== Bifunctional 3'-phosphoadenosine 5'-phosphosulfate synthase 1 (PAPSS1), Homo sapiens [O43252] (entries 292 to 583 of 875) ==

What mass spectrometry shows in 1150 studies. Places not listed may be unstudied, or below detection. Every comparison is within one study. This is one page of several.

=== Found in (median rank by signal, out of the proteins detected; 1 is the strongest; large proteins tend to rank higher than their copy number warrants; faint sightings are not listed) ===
• SK-N-SH cells [no. 1100 of 3300 (1 study)]
• Panc-1 cells [no. 1600 of 6200 (6 studies, 1200 to 2200)]
• NB1 cells [no. 1800 of 8300 (2 studies, 1800 to 1900)]
• MFM223 and MDA-MB-231 cells [no. 1700 of 6900 (1 study)]
• cardiac fibroblasts [no. 1100 of 3200 (2 studies, 940 to 1300)]
• HMy2.C1R cells [no. 1800 of 7700 (1 study)]
• SKOV3-IP1 cells [no. 1600 of 6300 (1 study)]
• LX-2 cells [no. 1700 of 7300 (2 studies, 1500 to 1900)]
• HPAC cells [no. 980 of 2400 (3 studies, 930 to 1200)]
• SW48 cells [no. 1200 of 3400 (1 study)]
• monocyte-derived macrophages [no. 1300 of 4300 (9 studies, middle half 950 to 1800)]
• bronchoalveolar lavage fluid [no. 1400 of 4600 (1 study)]
• Hs68 cells [no. 680 of 1200 (1 study)]
• lung adenocarcinoma cells [no. 1700 of 7100 (2 studies, 860 to 2500)]
• tumor pericytes [no. 1500 of 5600 (1 study)]
• aortic smooth muscle cells [no. 1500 of 5300 (1 study)]
• pluripotent stem cells [no. 1500 of 5600 (1 study)]
• pericytes (Homo sapiens with Human immunodeficiency virus 1 with Severe acute respiratory syndrome coronavirus 2) [no. 1600 of 6500 (1 study)]
• bone marrow mesenchymal stromal cells [no. 1400 of 4800 (2 studies, 1200 to 1600)]
• melanoma [no. 1800 of 7300 (3 studies, 520 to 2200)]
• prostate tumor orthograft (Homo sapiens with Mus musculus) [no. 1100 of 3000 (1 study)]
• RS4;11 cells [no. 1600 of 5800 (1 study)]
• SeAx cells [no. 1200 of 3500 (1 study)]
• tumor-associated macrophages [no. 1400 of 4700 (2 studies, 720 to 2100)]
• HFF-1 cells (Homo sapiens with Human betaherpesvirus 5) [no. 1500 of 5100 (1 study)]
• SK-N-SH cells (Homo sapiens with Japanese encephalitis virus) [no. 1200 of 3200 (1 study)]
• glioblastoma cells [no. 1600 of 6400 (5 studies, 520 to 2400)]
• SIG-M5 cells [no. 1600 of 5800 (1 study)]
• SK-N-SH cells (Homo sapiens with West Nile virus) [no. 1200 of 3200 (1 study)]
• GAMG cells [no. 1700 of 7000 (2 studies, 1100 to 2400)]
• MDA-MB-231 cells [no. 1400 of 4700 (33 studies, middle half 1200 to 1800)]
• SD-1 cells [no. 1600 of 5700 (1 study)]
• A549-hACE2 cells (Homo sapiens with Severe acute respiratory syndrome coronavirus 2) [no. 1700 of 6700 (1 study)]
• A549-ACE2 cells [no. 1600 of 5700 (3 studies, 1300 to 2400)]
• brainstem organoids [no. 1100 of 3000 (1 study)]
• liver sinusoidal endothelial cells [no. 1700 of 6800 (1 study)]
• CD4+ CAR-T cells [no. 1500 of 5100 (1 study)]
• K562 cells [no. 1600 of 6100 (21 studies, middle half 1400 to 2200)]
• HL-60 cells [no. 1500 of 5400 (5 studies, 510 to 1900)]
• pancreatic stellate cells [no. 1400 of 4200 (1 study)]
• A549-hACE2 cells [no. 1700 of 6700 (1 study)]
• KYSE-270 cells [no. 1900 of 8300 (1 study)]
• breast tumor [no. 1400 of 4600 (5 studies, 1300 to 2200)]
• HFF-1 cells (Homo sapiens with Monkeypox virus) [no. 1200 of 3000 (1 study)]
• AMO-1 cells [no. 1300 of 3900 (2 studies, 1200 to 1500)]
• HEK293T cells [no. 1600 of 5400 (44 studies, middle half 1300 to 2000)]
• HEK293 cells [no. 1600 of 6000 (44 studies, middle half 1400 to 2100)]
• skin fibroblasts [no. 1400 of 4400 (7 studies, 1000 to 3000)]
• SUP-T1 cells [no. 1100 of 2700 (2 studies, 930 to 1300)]
• Mono-Mac-6 cells [no. 1700 of 6000 (1 study)]
• Flp-In T-REx 293 cells [no. 1900 of 8300 (1 study)]
• iPSC-derived microglia [no. 1800 of 6700 (2 studies, 1600 to 1900)]
• A549-ACE2 cells (Homo sapiens with Severe acute respiratory syndrome coronavirus 2) [no. 1600 of 5700 (3 studies, 1300 to 2400)]
• HaCaT cells [no. 1800 of 7100 (4 studies, 1200 to 2500)]
• intermediate monocytes [no. 1400 of 4100 (1 study)]
• peripheral blood leukemia cells [no. 1600 of 5600 (3 studies, 1500 to 2000)]
• SCC13 cells [no. 1400 of 4400 (1 study)]
• monocytes [no. 1200 of 3000 (3 studies, 1000 to 1600)]
• limbal epithelial stem cells [no. 1400 of 4100 (1 study)]
• cultured cancer cells [no. 2000 of 8300 (1 study)]
• Calu-3 cells (Homo sapiens with Severe acute respiratory syndrome coronavirus 2) [no. 1900 of 7400 (4 studies, 1300 to 1900)]
• OKF6/TERT1 cells [no. 1400 of 4100 (1 study)]
• exocrine pancreas [no. 1700 of 5800 (2 studies, 1500 to 1800)]
• Caco-2 cells [no. 1500 of 4900 (6 studies, 640 to 1800)]
• monocytes (Homo sapiens with Zika virus) [no. 1200 of 2800 (1 study)]
• A549 cells (Homo sapiens with Influenza B virus) [no. 1600 of 5300 (1 study)]
• peripheral blood mononuclear cells [no. 1700 of 6100 (4 studies, 1400 to 2100)]
• hTERT-BJ-5ta fibroblasts [no. 1100 of 2300 (1 study)]
• ACHN cells [no. 1300 of 3400 (1 study)]
• pancreas [no. 1300 of 3600 (6 studies, 1200 to 2200)]
• COR-L24 cells [no. 2000 of 8500 (1 study)]
• QH cells [no. 1300 of 3500 (1 study)]
• SK-OV-3 cells [no. 1500 of 4400 (4 studies, 1200 to 2300)]
• SU.86.86 cells [no. 2000 of 7900 (1 study)]
• 22Rv1 cells [no. 1600 of 5100 (8 studies, middle half 810 to 2100)]
• THP-1 macrophages [no. 1500 of 4800 (9 studies, middle half 1100 to 1700)]
• podocytes [no. 1100 of 2700 (2 studies, 970 to 1300)]
• iPSC-derived cardiomyocytes [no. 1800 of 6200 (5 studies, 260 to 3400)]
• BT40 cells [no. 1500 of 4600 (1 study)]
• C3A cells [no. 1300 of 3400 (1 study)]
• pancreatic tumor [no. 1600 of 5100 (4 studies, 1400 to 1900)]
• induced neurons [no. 1700 of 5900 (5 studies, 900 to 2000)]
• stem cell-derived cardiomyocyte aggregates [no. 1400 of 4000 (1 study)]
• valve interstitial cells [no. 2000 of 7600 (1 study)]
• 143B cells [no. 1500 of 4500 (1 study)]
• OCI-Ly1 cells [no. 2000 of 7900 (1 study)]
• bronchial epithelial cells [no. 1500 of 4600 (2 studies, 1200 to 1800)]
• cholangiocytes [no. 2000 of 7500 (1 study)]
• H4 neuroglioma cells [no. 1300 of 3500 (1 study)]
• A549 cells (Homo sapiens with Human adenovirus C serotype 5) [no. 1700 of 5600 (1 study)]
• MCF10A cells [no. 1500 of 4500 (10 studies, middle half 1200 to 2100)]
• AC16 cells [no. 1800 of 6500 (2 studies, 1800 to 1900)]
• synovial fibroblasts [no. 1800 of 6000 (1 study)]
• foreskin fibroblasts [no. 1600 of 5100 (2 studies, 1400 to 1900)]
• MelJuSo cells [no. 1600 of 5000 (2 studies, 1400 to 1800)]
• A549 cells [no. 1800 of 6300 (26 studies, middle half 1600 to 2200)]
• PNT1A cells [no. 1700 of 5300 (1 study)]
• MM6 cells [no. 1800 of 5900 (1 study)]
• SGBS preadipocytes [no. 1200 of 2600 (1 study)]
• trophectoderm stem cells [no. 1300 of 3000 (1 study)]
• ECRF24 cells [no. 1300 of 3300 (1 study)]
• SEM cells [no. 2100 of 8100 (1 study)]
• astrocytes (Homo sapiens with Human immunodeficiency virus 1 with Severe acute respiratory syndrome coronavirus 2) [no. 1700 of 5600 (1 study)]
• macrophages [no. 1400 of 3600 (2 studies, 1300 to 1500)]
• LN-229 cells [no. 1200 of 2900 (1 study)]
• exocrine pancreas parenchyma [no. 1800 of 5900 (1 study)]
• SET-2 cells [no. 1800 of 5900 (1 study)]
• brain microvascular endothelial cells [no. 1600 of 4900 (5 studies, 1300 to 2200)]
• Panc 10.05 cells [no. 1700 of 5500 (1 study)]
• prostate cancer organoids [no. 2000 of 7100 (1 study)]
• Huh7 xenograft tumor (Homo sapiens with Mus musculus) [no. 1500 of 4400 (1 study)]
• pancreatic islets [no. 1600 of 4700 (3 studies, 1600 to 1800)]
• colorectal cancer organoids [no. 1800 of 6200 (3 studies, 1200 to 2000)]
• astrocytes (Homo sapiens with Severe acute respiratory syndrome coronavirus 2) [no. 1700 of 5600 (1 study)]
• RPMI-8226 cells [no. 1800 of 6200 (2 studies, 1400 to 2300)]
• 293T cells [no. 1700 of 5400 (2 studies, 1300 to 2100)]
• skin-derived mast cells [no. 1500 of 4100 (1 study)]
• U-87 MG cells [no. 1700 of 5200 (4 studies, 1600 to 2300)]
• TT cells [no. 2100 of 8100 (1 study)]
• keratinocytes [no. 1500 of 4000 (5 studies, 880 to 1600)]
• HGEK-16 gingival keratinocytes (Homo sapiens with Aggregatibacter aphrophilus with Aggregatibacter actinomycetemcomitans) [no. 1400 of 3300 (1 study)]
• 92-1 cells [no. 1300 of 2900 (1 study)]
• intrahepatic cholangiocarcinoma cell lines [no. 1200 of 2700 (1 study)]
• 293T cells (Homo sapiens with Severe acute respiratory syndrome coronavirus 2) [no. 2100 of 7600 (1 study)]
• stem cell-derived islets [no. 1600 of 4700 (1 study)]
• UT-7 cells [no. 1800 of 5900 (1 study)]
• HGEK-16 gingival keratinocytes (Homo sapiens with Aggregatibacter aphrophilus) [no. 1400 of 3300 (1 study)]
• KG-1a cells [no. 1800 of 6000 (1 study)]
• DAOY cells [no. 1800 of 5900 (2 studies, 1300 to 2300)]
• BEAS-2B cells [no. 1700 of 5100 (2 studies, 1500 to 1900)]
• OE33 cells [no. 1600 of 4600 (2 studies)]
• iPSC-derived midbrain dopaminergic neurons [no. 2000 of 6800 (2 studies, 1500 to 2500)]
• HK-2 cells (Homo sapiens with Severe acute respiratory syndrome coronavirus 2) [no. 1600 of 4300 (1 study)]
• Calu-3 cells [no. 2100 of 7400 (2 studies, 1900 to 2300)]
• KM12L4a cells [no. 1800 of 5600 (1 study)]
• lung tumor [no. 1700 of 4700 (5 studies, 1300 to 2600)]
• H4 cells [no. 1700 of 5100 (1 study)]
• lung [no. 1800 of 5300 (6 studies, 1100 to 2000)]
• SU-DIPGXIII cells [no. 1200 of 2600 (1 study)]
• PANC-1 and stellate cell co-culture [no. 1100 of 2200 (1 study)]
• acute myeloid leukemia cells [no. 1600 of 4300 (1 study)]
• transplanted colon organoids [no. 1700 of 4700 (1 study)]
• Huh1 cells [no. 1900 of 5900 (2 studies, 1400 to 2300)]
• tumor interstitial fluid [no. 1200 of 2200 (1 study)]
• pancreatic ductal adenocarcinoma xenograft (Homo sapiens with Mus musculus) [no. 1300 of 2800 (1 study)]
• cultured adipocytes [no. 1900 of 6000 (1 study)]
• patient-derived glioblastoma cells [no. 1600 of 4100 (1 study)]
• dermal microvascular endothelial cells [no. 2000 of 6700 (2 studies, 1200 to 2900)]
• glioblastoma stem cells [no. 1500 of 3400 (1 study)]
• myoblasts [no. 1300 of 2700 (2 studies, 1200 to 1400)]
• intervertebral disc [no. 930 of 1400 (1 study)]
• JHOC-5 cells [no. 2100 of 6900 (2 studies)]
• epidermis of skin equivalent [no. 1500 of 3700 (1 study)]
• prostate cancer cells [no. 2300 of 8400 (2 studies, 1400 to 3200)]
• kidney tubulointerstitium [no. 2100 of 6800 (1 study)]
• decidua [no. 1100 of 1900 (1 study)]
• air-liquid interface bronchial epithelial cultures (Homo sapiens with Rhinovirus C) [no. 1100 of 1900 (1 study)]
• intestinal organoid monolayers (Homo sapiens with microbial community) [no. 2000 of 6300 (1 study)]
• A549 cells (Homo sapiens with Influenza A virus) [no. 2100 of 7100 (4 studies, 1500 to 2900)]
• CD4+CCR6+ T cells [no. 1800 of 5000 (1 study)]
• HGEK-16 gingival keratinocytes [no. 1400 of 3100 (1 study)]
• BE(2)-C cells [no. 1900 of 5400 (2 studies, 1500 to 2300)]
• myoblasts (Homo sapiens with Zika virus) [no. 1500 of 3300 (1 study)]
• HEK293A cells [no. 1700 of 4400 (1 study)]
• CD8+ T cells [no. 1400 of 2900 (1 study)]
• SUIT-2 cells [no. 1300 of 2500 (1 study)]
• LUHMES cells [no. 1800 of 4700 (2 studies, 1300 to 2300)]
• DKFZ-BT66 cells [no. 1900 of 5700 (1 study)]
• H1944 cells [no. 1300 of 2700 (1 study)]
• HEL cells [no. 1900 of 5500 (1 study)]
• NB4 cells [no. 1800 of 4900 (2 studies, 1500 to 2100)]
• Kasumi-1 cells [no. 1700 of 4500 (3 studies, 1500 to 2100)]
• CHLA-266 cells [no. 1400 of 2700 (1 study)]
• HGEK-16 gingival keratinocytes (Homo sapiens with Aggregatibacter actinomycetemcomitans) [no. 1500 of 3300 (1 study)]
• H292 cells [no. 1100 of 1700 (1 study)]
• ChiPS4 cells [no. 1600 of 3900 (1 study)]
• A549 cells (Homo sapiens with Severe acute respiratory syndrome coronavirus 2) [no. 1700 of 4100 (4 studies, 1300 to 1900)]
• T cells [no. 1700 of 4000 (5 studies, 760 to 2700)]
• head and neck squamous cell carcinoma tumor [no. 2500 of 9200 (1 study)]
• iPSC-derived retinal pigment epithelium [no. 2300 of 7600 (1 study)]
• LGG275 astrocytoma cells [no. 1900 of 5300 (1 study)]
• synovial membrane [no. 2200 of 7000 (1 study)]
• BT12 cells [no. 1300 of 2400 (1 study)]
• NCI-H1975 cells [no. 2000 of 5500 (2 studies, 1600 to 2300)]
• gingival fibroblasts (Homo sapiens with Human alphaherpesvirus 1) [no. 1900 of 5200 (1 study)]
• WM-266-4 cells [no. 1300 of 2500 (1 study)]
• hepatic stellate cells [no. 2100 of 6400 (1 study)]
• dentate gyrus [no. 1900 of 4900 (1 study)]
• Caki-2 cells [no. 1500 of 3300 (1 study)]
• BLM cells [no. 2400 of 7700 (1 study)]
• BJ fibroblasts [no. 1300 of 2500 (1 study)]
• peripheral blood AML blasts [no. 2000 of 5500 (1 study)]
• IGROV1 cells [no. 1900 of 5200 (1 study)]
• Hep3B2.1-7 cells [no. 2200 of 6600 (1 study)]
• granulosa cells [no. 1700 of 4000 (4 studies, 1200 to 2100)]
• gastric cancer cell lines [no. 2400 of 7500 (1 study)]
• frontal lobe [no. 1500 of 3000 (1 study)]
• differentiated neurons [no. 1600 of 3200 (1 study)]
• prostate [no. 1900 of 4700 (2 studies, 1600 to 2200)]
• A431 cells [no. 2500 of 7900 (3 studies, 1700 to 4100)]
• CuFi-5 cells [no. 1700 of 3700 (1 study)]
• NCI-H2030 cells [no. 2100 of 5600 (2 studies, 1400 to 2700)]
• neutrophils [no. 1500 of 3100 (4 studies, 710 to 2100)]
• triple-negative breast cancer cells [no. 1300 of 2300 (1 study)]
• MIA PaCa-2 cells [no. 2200 of 6100 (8 studies, middle half 1900 to 3200)]
• Caki-1 cells [no. 1500 of 2800 (2 studies, 1300 to 1600)]
• ALL-SIL cells [no. 1600 of 3300 (1 study)]
• OVCAR-3 cells [no. 2600 of 8700 (2 studies, 1600 to 3600)]
• HPAF-II cells [no. 1400 of 2700 (3 studies, 900 to 1500)]
• HPDE cells [no. 1400 of 2500 (1 study)]
• SiHa cells (Homo sapiens with Human papillomavirus type 16) [no. 1700 of 3900 (1 study)]
• lung microvascular endothelial cells [no. 1900 of 4600 (1 study)]
• cardiac organoids [no. 2000 of 5200 (2 studies, 2000 to 2100)]
• Capan-2 cells [no. 1700 of 3600 (2 studies, 1500 to 1900)]
• myotubes [no. 1700 of 3500 (2 studies, 1200 to 2100)]
• T47D cells [no. 1900 of 4800 (7 studies, 940 to 3600)]
• SQ20B cells [no. 1600 of 3200 (1 study)]
• PC-3 and PC-3M cells [no. 1400 of 2600 (1 study)]
• dermal fibroblasts [no. 2100 of 5300 (10 studies, middle half 1700 to 2300)]
• P12-ICHIKAWA cells [no. 1600 of 3300 (1 study)]
• circulating osteoprogenitor cells [no. 1500 of 2900 (1 study)]
• EGI-1 cells [no. 2200 of 5800 (1 study)]
• C1R cells [no. 1300 of 2200 (1 study)]
• RPTEC/TERT1 cells [no. 1600 of 3300 (2 studies, 1400 to 1900)]
• WI-38 cells [no. 1400 of 2500 (1 study)]
• bone marrow leukemic blasts [no. 1300 of 2200 (1 study)]
• CFPAC-1 cells [no. 1300 of 2200 (2 studies, 1300 to 1400)]
• SNU-387 cells [no. 2300 of 6300 (2 studies)]
• 451Lu cells [no. 1800 of 4000 (1 study)]
• adipose-derived stem cells [no. 1600 of 3100 (1 study)]
• SCC61 cells [no. 1700 of 3300 (1 study)]
• oral squamous cell carcinoma tissue [no. 1200 of 1700 (1 study)]
• SNU-423 cells [no. 2300 of 6600 (1 study)]
• naive pluripotent stem cells [no. 1900 of 4300 (1 study)]
• coronary artery smooth muscle cells [no. 1700 of 3600 (2 studies, 1700 to 1800)]
• A375R cells [no. 2200 of 5600 (1 study)]
• KM12 cells [no. 2200 of 5500 (2 studies, 1100 to 3300)]
• HCA2 fibroblasts [no. 1300 of 2000 (1 study)]
• activated CD4+ T cells [no. 1700 of 3400 (1 study)]
• THP-1 cells (Homo sapiens with Mycobacterium marinum) [no. 1600 of 3100 (1 study)]
• AML cells [no. 2200 of 5800 (4 studies, 1600 to 3000)]
• epithelial cells [no. 1600 of 2900 (1 study)]
• MV4-11 cells [no. 2500 of 7000 (4 studies, 1700 to 3600)]
• pancreatic cancer cell lines [no. 1700 of 3500 (1 study)]
• retinal pigment epithelium [no. 2500 of 7100 (1 study)]
• cytotrophoblast progenitor cells [no. 1600 of 2900 (1 study)]
• 2102Ep cells [no. 1700 of 3200 (1 study)]
• SW620 cells [no. 2400 of 6800 (3 studies, 1800 to 2600)]
• SUM159PT cells [no. 2200 of 5600 (5 studies, 1300 to 3700)]
• ovary [no. 1800 of 3600 (2 studies, 1400 to 2200)]
• olfactory mucosa [no. 1700 of 3300 (1 study)]
• HPB-ALL cells [no. 1700 of 3200 (1 study)]
• metastatic pancreatic ductal adenocarcinoma tumor [no. 2500 of 7000 (1 study)]
• HMEC-1 cells [no. 1700 of 3300 (1 study)]
• SW480 and SW620 cells [no. 1800 of 3700 (1 study)]
• urothelial tumor cells [no. 1800 of 3700 (1 study)]
• LN-18 cells [no. 1400 of 2300 (1 study)]
• colorectal tumor [no. 2200 of 5100 (4 studies, 1800 to 3200)]
• internal thoracic artery endothelial cells [no. 1700 of 3000 (1 study)]
• astrocytes [no. 2100 of 4800 (2 studies, 1600 to 2600)]
• skeletal muscle myotubes [no. 1800 of 3400 (2 studies, 1300 to 2300)]
• enteroids [no. 2500 of 6300 (1 study)]
• thyroid gland [no. 2000 of 4100 (2 studies, 1800 to 2200)]
• Mast97 cells [no. 2900 of 8700 (1 study)]
• kidney cortex [no. 2400 of 6200 (1 study)]
• IMR-90 cells [no. 2700 of 7500 (1 study)]
• skin tumor [no. 2500 of 6500 (1 study)]
• blood neutrophils [no. 2000 of 4200 (4 studies, 1700 to 2300)]
• colon [no. 2100 of 4400 (5 studies, 1500 to 2800)]
• BeWo b30 cells [no. 2000 of 4000 (1 study)]
• HSMM-C3 cells [no. 2000 of 4100 (1 study)]
• white matter [no. 2600 of 6900 (1 study)]
• iPSC-derived dopaminergic neurons [no. 3000 of 8800 (1 study)]
• mature monocyte-derived dendritic cells (Homo sapiens with human herpesvirus 1) [no. 1900 of 3800 (1 study)]
• liver metastasis [no. 2700 of 7000 (1 study)]
• MNT-1 cells [no. 2400 of 5800 (2 studies, 1200 to 3600)]
• induced regulatory T cells [no. 1900 of 3500 (1 study)]
• urothelial tumoroids [no. 2000 of 3800 (1 study)]
• OVSAHO cells [no. 2200 of 5000 (1 study)]
• Purkinje cells [no. 1900 of 3400 (1 study)]
• adrenal gland [no. 2500 of 6300 (3 studies, 1300 to 2600)]
• HEK293T cells (Homo sapiens with Severe acute respiratory syndrome coronavirus 2) [no. 2300 of 5200 (1 study)]
• skin [no. 1900 of 3600 (8 studies, middle half 1700 to 2400)]
• pancreatic stroma [no. 2400 of 5300 (1 study)]
• thrombus [no. 1600 of 2300 (1 study)]
• iPSC-derived cortical neurons [no. 2400 of 5500 (2 studies, 2200 to 2600)]
• T-REx-293 cells [no. 2700 of 7100 (2 studies, 2200 to 3300)]
• DU145 cells [no. 2600 of 6200 (2 studies, 2000 to 3100)]
• esophageal epithelium [no. 1600 of 2500 (1 study)]
• chronic lymphocytic leukemia cells [no. 2000 of 3800 (3 studies, 1900 to 2200)]
• thymus [no. 1800 of 3100 (1 study)]
• sonicate fluid [no. 1700 of 2700 (1 study)]